Title: Rattus norvegicus Sec61gl2 (Protein transport protein Sec61 subunit gamma)

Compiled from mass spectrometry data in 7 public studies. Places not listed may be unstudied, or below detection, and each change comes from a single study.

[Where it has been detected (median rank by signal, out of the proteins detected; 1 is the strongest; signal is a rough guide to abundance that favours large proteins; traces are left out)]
• RCS cells [no. 780 of 3400 (1 study)]
• cerebral cortex [no. 1400 of 3900 (1 study)]
• cultured neuronal cells [no. 2000 of 6300 (1 study)]
• atrial cardiomyocytes [no. 1900 of 4400 (1 study)]
• INS-1 cells [no. 2100 of 4600 (1 study)]
• submandibular gland [no. 2500 of 4700 (1 study)]
• astrocytes [no. 2300 of 3700 (1 study)]